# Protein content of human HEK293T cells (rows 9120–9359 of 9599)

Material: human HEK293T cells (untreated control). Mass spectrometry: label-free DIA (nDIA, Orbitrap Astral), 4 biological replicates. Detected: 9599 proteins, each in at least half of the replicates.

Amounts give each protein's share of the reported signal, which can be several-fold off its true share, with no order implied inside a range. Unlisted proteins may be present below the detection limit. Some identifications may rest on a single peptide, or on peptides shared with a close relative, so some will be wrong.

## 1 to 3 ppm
• ABHD14A, Protein ABHD14A [Q9BUJ0]
• ABHD3, Phospholipase ABHD3 [Q8WU67]
• ACACB, Acetyl-CoA carboxylase 2 [O00763]
• ACSM3, Acyl-coenzyme A synthetase ACSM3, mitochondrial [Q53FZ2]
• ACVR2B, Activin receptor type-2B [Q13705]
• ADAM11, Disintegrin and metalloproteinase domain-containing protein 11 [O75078]
• ADSS1, Adenylosuccinate synthetase isozyme 1 [Q8N142]
• AHI1, Jouberin [Q8N157]
• AMN1, Protein AMN1 homolog [Q8IY45]
• ANKRD30A, Ankyrin repeat domain-containing protein 30A [Q9BXX3]
• ARAP3, Arf-GAP with Rho-GAP domain, ANK repeat and PH domain-containing protein 3 [Q8WWN8]
• ARFGEF3, Brefeldin A-inhibited guanine nucleotide-exchange protein 3 [Q5TH69]
• ARHGEF37, Rho guanine nucleotide exchange factor 37 [A1IGU5]
• ARNT2, Aryl hydrocarbon receptor nuclear translocator 2 [Q9HBZ2]
• ATP1B2, Sodium/potassium-transporting ATPase subunit beta-2 [P14415]
• B4GALT5, Beta-1,4-galactosyltransferase 5 [O43286]
• BAHCC1, BAH and coiled-coil domain-containing protein 1 [Q9P281]
• BCAN, Brevican core protein [Q96GW7]
• BICRAL, BRD4-interacting chromatin-remodeling complex-associated protein-like [Q6AI39]
• BMP7, Bone morphogenetic protein 7 [P18075]
• BTBD7, BTB/POZ domain-containing protein 7 [Q9P203]
• C1orf226, Uncharacterized protein C1orf226 [A1L170]
• CACNB2, Voltage-dependent L-type calcium channel subunit beta-2 [Q08289]
• CADM4, Cell adhesion molecule 4 [Q8NFZ8]
• CARD8, Caspase recruitment domain-containing protein 8 [Q9Y2G2]
• CCDC57, Coiled-coil domain-containing protein 57 [Q2TAC2]
• CCSER2, Serine-rich coiled-coil domain-containing protein 2 [Q9H7U1]
• CDC25A, M-phase inducer phosphatase 1 [P30304]
• CDKN2D, Cyclin-dependent kinase 4 inhibitor D [P55273]
• CHFR, E3 ubiquitin-protein ligase CHFR [Q96EP1]
• CHST3, Carbohydrate sulfotransferase 3 [Q7LGC8]
• CNNM1, Metal transporter CNNM1 [Q9NRU3]
• COA8, Cytochrome c oxidase assembly factor 8 [Q96IL0]
• COL5A1, Collagen alpha-1(V) chain [P20908]
• CYP4F22, Ultra-long-chain fatty acid omega-hydroxylase [Q6NT55]
• DCD, Dermcidin [P81605]
• DCHS2, Protocadherin-23 [Q6V1P9]
• DET1, DET1 homolog [Q7L5Y6]
• DOC2A, Double C2-like domain-containing protein alpha [Q14183]
• DUS4L, tRNA-dihydrouridine(20a/20b) synthase [NAD(P)+]-like [O95620]
• ELOVL4, Very long chain fatty acid elongase 4 [Q9GZR5]
• ELOVL6, Very long chain fatty acid elongase 6 [Q9H5J4]
• EPHA3, Ephrin type-A receptor 3 [P29320]
• ERFE, Erythroferrone [Q4G0M1]
• ETAA1, Ewing's tumor-associated antigen 1 [Q9NY74]
• EXPH5, Exophilin-5 [Q8NEV8]
• FAAP20, Fanconi anemia core complex-associated protein 20 [Q6NZ36]
• FAM13B, Protein FAM13B [Q9NYF5]
• FAM174A, Membrane protein FAM174A [Q8TBP5]
• FAM219A, Protein FAM219A [Q8IW50]
• FAM219B, Protein FAM219B [Q5XKK7]
• FANCC, Fanconi anemia group C protein [Q00597]
• FBXL2, F-box/LRR-repeat protein 2 [Q9UKC9]
• FHIP1A, FHF complex subunit HOOK-interacting protein 1A [Q05DH4]
• FILIP1, Filamin-A-interacting protein 1 [Q7Z7B0]
• FRY, Protein furry homolog [Q5TBA9]
• FUZ, Protein fuzzy homolog [Q9BT04]
• FZD1, Frizzled-1 [Q9UP38]
• GANC, Neutral alpha-glucosidase C [Q8TET4]
• GAREM2, GRB2-associated and regulator of MAPK protein 2 [Q75VX8]
• GCH1, GTP cyclohydrolase 1 [P30793]
• GGACT, Gamma-glutamylaminecyclotransferase [Q9BVM4]
• GLUD2, Glutamate dehydrogenase 2, mitochondrial [P49448]
• GMFG, Glia maturation factor gamma [O60234]
• GNPTAB, N-acetylglucosamine-1-phosphotransferase subunits alpha/beta [Q3T906]
• GRID1, Glutamate receptor ionotropic, delta-1 [Q9ULK0]
• GRTP1, Growth hormone-regulated TBC protein 1 [Q5TC63]
• H2AX, Histone H2AX [P16104]
• H2BC5, Histone H2B type 1-D [P58876]
• HBQ1, Hemoglobin subunit theta-1 [P09105]
• HIC1, Hypermethylated in cancer 1 protein [Q14526]
• HOXD11, Homeobox protein Hox-D11 [P31277]
• HPSE, Heparanase [Q9Y251]
• HSD11B2, 11-beta-hydroxysteroid dehydrogenase type 2 [P80365]
• HVCN1, Voltage-gated hydrogen channel 1 [Q96D96]
• IFT70B, Intraflagellar transport protein 70B [Q8N4P2]
• IGFBP5, Insulin-like growth factor-binding protein 5 [P24593]
• IMMP1L, Mitochondrial inner membrane protease subunit 1 [Q96LU5]
• INTU, Protein inturned [Q9ULD6]
• INVS, Inversin [Q9Y283]
• IQCE, IQ domain-containing protein E [Q6IPM2]
• IRAK2, Interleukin-1 receptor-associated kinase-like 2 [O43187]
• ISG20, Interferon-stimulated gene 20 kDa protein [Q96AZ6]
• JMJD7, Bifunctional peptidase and (3S)-lysyl hydroxylase JMJD7 [P0C870]
• KIAA1958, Uncharacterized protein KIAA1958 [Q8N8K9]
• KLF4, Krueppel-like factor 4 [O43474]
• KLHL41, Kelch-like protein 41 [O60662]
• KMT5B, Histone-lysine N-methyltransferase KMT5B [Q4FZB7]
• KRT82, Keratin, type II cuticular Hb2 [Q9NSB4]
• LACC1, Purine nucleoside phosphorylase LACC1 [Q8IV20]
• LCORL, Ligand-dependent nuclear receptor corepressor-like protein [Q8N3X6]
• LEPROT, Leptin receptor gene-related protein [O15243]
• LEPROTL1, Leptin receptor overlapping transcript-like 1 [O95214]
• MAP3K11, Mitogen-activated protein kinase kinase kinase 11 [Q16584]
• MCOLN1, Mucolipin-1 [Q9GZU1]
• MDFIC, MyoD family inhibitor domain-containing protein [Q9P1T7]
• MED12L, Mediator of RNA polymerase II transcription subunit 12-like protein [Q86YW9]
• METTL4, N(6)-adenine-specific methyltransferase METTL4 [Q8N3J2]
• MID2, Probable E3 ubiquitin-protein ligase MID2 [Q9UJV3]
• MIDN, Midnolin [Q504T8]
• MINDY2, Ubiquitin carboxyl-terminal hydrolase MINDY-2 [Q8NBR6]
• MKNK2, MAP kinase-interacting serine/threonine-protein kinase 2 [Q9HBH9]
• MKS1, Tectonic-like complex member MKS1 [Q9NXB0]
• MT-ND6, NADH-ubiquinone oxidoreductase chain 6 [P03923]
• MTURN, Maturin [Q8N3F0]
• MTUS1, Microtubule-associated tumor suppressor 1 [Q9ULD2]
• NAALAD2, N-acetylated-alpha-linked acidic dipeptidase 2 [Q9Y3Q0]
• NACA4P, Putative nascent polypeptide-associated complex subunit alpha-like protein [Q9BZK3]
• NAPSA, Napsin-A [O96009]
• NFIL3, Nuclear factor interleukin-3-regulated protein [Q16649]
• NID2, Nidogen-2 [Q14112]
• NMB, Neuromedin-B [P08949]
• NOVA2, RNA-binding protein Nova-2 [Q9UNW9]
• NPHP1, Nephrocystin-1 [O15259]
• ODAD2, Outer dynein arm-docking complex subunit 2 [Q5T2S8]
• PALB2, Partner and localizer of BRCA2 [Q86YC2]
• PDE1C, Dual specificity calcium/calmodulin-dependent 3',5'-cyclic nucleotide phosphodiesterase 1C [Q14123]
• PDE9A, High affinity cGMP-specific 3',5'-cyclic phosphodiesterase 9A [O76083]
• PHYHIPL, Phytanoyl-CoA hydroxylase-interacting protein-like [Q96FC7]
• PIGH, Phosphatidylinositol N-acetylglucosaminyltransferase subunit H [Q14442]
• PIGX, GPI alpha-1,4-mannosyltransferase I, stabilizing subunit [Q8TBF5]
• PLXDC2, Plexin domain-containing protein 2 [Q6UX71]
• PMFBP1, Polyamine-modulated factor 1-binding protein 1 [Q8TBY8]
• POC1B, POC1 centriolar protein homolog B [Q8TC44]
• PODN, Podocan [Q7Z5L7]
• POTEI, POTE ankyrin domain family member I [P0CG38]
• PPP1R15B, Protein phosphatase 1 regulatory subunit 15B [Q5SWA1]
• PPP1R3F, Protein phosphatase 1 regulatory subunit 3F [Q6ZSY5]
• PPRC1, Peroxisome proliferator-activated receptor gamma coactivator-related protein 1 [Q5VV67]
• PREX2, Phosphatidylinositol 3,4,5-trisphosphate-dependent Rac exchanger 2 protein [Q70Z35]
• PRKCH, Protein kinase C eta type [P24723]
• PTPDC1, Protein tyrosine phosphatase domain-containing protein 1 [A2A3K4]
• RAB15, Ras-related protein Rab-15 [P59190]
• RAB36, Ras-related protein Rab-36 [O95755]
• RBAK, RB-associated KRAB zinc finger protein [Q9NYW8]
• RDH12, Retinol dehydrogenase 12 [Q96NR8]
• RFNG, Beta-1,3-N-acetylglucosaminyltransferase radical fringe [Q9Y644]
• RGL2, Ral guanine nucleotide dissociation stimulator-like 2 [O15211]
• RHPN2, Rhophilin-2 [Q8IUC4]
• RND2, Rho-related GTP-binding protein RhoN [P52198]
• RNF130, E3 ubiquitin-protein ligase RNF130 [Q86XS8]
• RNF139, E3 ubiquitin-protein ligase RNF139 [Q8WU17]
• RNF166, E3 ubiquitin-protein ligase RNF166 [Q96A37]
• ROBO3, Roundabout homolog 3 [Q96MS0]
• RPS6KA6, Ribosomal protein S6 kinase alpha-6 [Q9UK32]
• S1PR2, Sphingosine 1-phosphate receptor 2 [O95136]
• SAMD13, Sterile alpha motif domain-containing protein 13 [Q5VXD3]
• SHROOM3, Protein Shroom3 [Q8TF72]
• SLC1A1, Excitatory amino acid transporter 3 [P43005]
• SLC2A13, Proton myo-inositol cotransporter [Q96QE2]
• SLC35E2B, Solute carrier family 35 member E2B [P0CK96]
• SLC35F1, Solute carrier family 35 member F1 [Q5T1Q4]
• SLC6A11, Sodium- and chloride-dependent GABA transporter 3 [P48066]
• SLC9A9, Sodium/hydrogen exchanger 9 [Q8IVB4]
• SMPD2, Sphingomyelin phosphodiesterase 2 [O60906]
• SOX2, Transcription factor SOX-2 [P48431]
• SOX4, Transcription factor SOX-4 [Q06945]
• SOX6, Transcription factor SOX-6 [P35712]
• SP4, Transcription factor Sp4 [Q02446]
• SRCIN1, SRC kinase signaling inhibitor 1 [Q9C0H9]
• SRD5A2, 3-oxo-5-alpha-steroid 4-dehydrogenase 2 [P31213]
• SREBF1, Sterol regulatory element-binding protein 1 [P36956]
• SRPX, Sushi repeat-containing protein SRPX [P78539]
• SSBP2, Single-stranded DNA-binding protein 2 [P81877]
• SSBP4, Single-stranded DNA-binding protein 4 [Q9BWG4]
• STARD4, StAR-related lipid transfer protein 4 [Q96DR4]
• STAT4, Signal transducer and activator of transcription 4 [Q14765]
• STK36, Serine/threonine-protein kinase 36 [Q9NRP7]
• SWI5, DNA repair protein SWI5 homolog [Q1ZZU3]
• SYN3, Synapsin-3 [O14994]
• SYNC, Syncoilin [Q9H7C4]
• TBC1D14, TBC1 domain family member 14 [Q9P2M4]
• TBKBP1, TANK-binding kinase 1-binding protein 1 [A7MCY6]
• TCF7L1, Transcription factor 7-like 1 [Q9HCS4]
• TEC, Tyrosine-protein kinase Tec [P42680]
• TESPA1, Protein TESPA1 [A2RU30]
• TFDP2, Transcription factor Dp-2 [Q14188]
• TGFBR3, Transforming growth factor beta receptor type 3 [Q03167]
• TIMM17A, Mitochondrial import inner membrane translocase subunit Tim17-A [Q99595]
• TMCO3, Transmembrane and coiled-coil domain-containing protein 3 [Q6UWJ1]
• TMCO6, Transmembrane and coiled-coil domain-containing protein 6 [Q96DC7]
• TMEM242, Transmembrane protein 242 [Q9NWH2]
• TMEM260, Protein O-mannosyl-transferase TMEM260 [Q9NX78]
• TOB2, Protein Tob2 [Q14106]
• TRAPPC14, Trafficking protein particle complex subunit 14 [Q8WVR3]
• TRERF1, Transcriptional-regulating factor 1 [Q96PN7]
• TRIM23, E3 ubiquitin-protein ligase TRIM23 [P36406]
• TRMT2B, tRNA (uracil-5-)-methyltransferase homolog B [Q96GJ1]
• TRMT44, Probable tRNA (uracil-O(2)-)-methyltransferase [Q8IYL2]
• TSHZ1, Teashirt homolog 1 [Q6ZSZ6]
• TSPYL4, Testis-specific Y-encoded-like protein 4 [Q9UJ04]
• TTC32, Tetratricopeptide repeat protein 32 [Q5I0X7]
• TTC39A, Tetratricopeptide repeat protein 39A [Q5SRH9]
• TULP4, Tubby-related protein 4 [Q9NRJ4]
• UBALD1, UBA-like domain-containing protein 1 [Q8TB05]
• USH1C, Harmonin [Q9Y6N9]
• USP27X, Ubiquitin carboxyl-terminal hydrolase 27 [A6NNY8]
• VAV3, Guanine nucleotide exchange factor VAV3 [Q9UKW4]
• VDR, Vitamin D3 receptor [P11473]
• WDR53, WD repeat-containing protein 53 [Q7Z5U6]
• WHRN, Whirlin [Q9P202]
• XBP1, X-box-binding protein 1 [P17861]
• ZBTB26, Zinc finger and BTB domain-containing protein 26 [Q9HCK0]
• ZBTB44, Zinc finger and BTB domain-containing protein 44 [Q8NCP5]
• ZBTB45, Zinc finger and BTB domain-containing protein 45 [Q96K62]
• ZBTB5, Zinc finger and BTB domain-containing protein 5 [O15062]
• ZBTB8A, Zinc finger and BTB domain-containing protein 8A [Q96BR9]
• ZFP90, Zinc finger protein 90 homolog [Q8TF47]
• ZFX, Zinc finger X-chromosomal protein [P17010]
• ZIC3, Zinc finger protein ZIC 3 [O60481]
• ZKSCAN2, Zinc finger protein with KRAB and SCAN domains 2 [Q63HK3]
• ZNF12, Zinc finger protein 12 [P17014]
• ZNF202, Zinc finger protein 202 [O95125]
• ZNF275, Zinc finger protein 275 [Q9NSD4]
• ZNF286A, Zinc finger protein 286A [Q9HBT8]
• ZNF335, Zinc finger protein 335 [Q9H4Z2]
• ZNF33B, Zinc finger protein 33B [Q06732]
• ZNF354B, Zinc finger protein 354B [Q96LW1]
• ZNF398, Zinc finger protein 398 [Q8TD17]
• ZNF407, Zinc finger protein 407 [Q9C0G0]
• ZNF532, Zinc finger protein 532 [Q9HCE3]
• ZNF536, Zinc finger protein 536 [O15090]
• ZNF584, Zinc finger protein 584 [Q8IVC4]
• ZNF616, Zinc finger protein 616 [Q08AN1]
• ZNF624, Zinc finger protein 624 [Q9P2J8]
• ZNF653, Zinc finger protein 653 [Q96CK0]
• ZNF674, Zinc finger protein 674 [Q2M3X9]
• ZNF707, Zinc finger protein 707 [Q96C28]
• ZNF710, Zinc finger protein 710 [Q8N1W2]
• ZNF721, Zinc finger protein 721 [Q8TF20]
• ZNF724, Zinc finger protein 724 [A8MTY0]
• ZNF761, Zinc finger protein 761 [Q86XN6]
• ZNF775, Zinc finger protein 775 [Q96BV0]
• ZNF776, Zinc finger protein 776 [Q68DI1]
• ZNF814, Zinc finger protein 814 [B7Z6K7]
• ZNF888, Zinc finger protein 888 [P0CJ79]
• ZNF91, Zinc finger protein 91 [Q05481]
• ZNF98, Zinc finger protein 98 [A6NK75]
• ZNG1B, Zinc-regulated GTPase metalloprotein activator 1B [Q8IUF1]
• ZNRF1, E3 ubiquitin-protein ligase ZNRF1 [Q8ND25]